Title: Rattus norvegicus Ficolin (Collagen/fibrinogen domain containing) 1 (Fcna) [Q5M8B4]

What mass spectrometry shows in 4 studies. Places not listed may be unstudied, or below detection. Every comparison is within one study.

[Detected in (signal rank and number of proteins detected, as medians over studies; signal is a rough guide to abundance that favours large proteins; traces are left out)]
left atrium: rank 3700 of 5600 (1 study)
right atrium: rank 4000 of 5700 (1 study)
heart: rank 4500 of 6700 (1 study)

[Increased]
bile acid diet (1% w/w, 10 days) vs control diet — colonic epithelial cells isolated from male Wistar Munich rats — 1.4x (n=5)
4 h after 13.5 min ischemia-reperfusion vs early time point, without preconditioning — left ventricular myocardium of adult male Sprague-Dawley rats — 1.7x (n=8)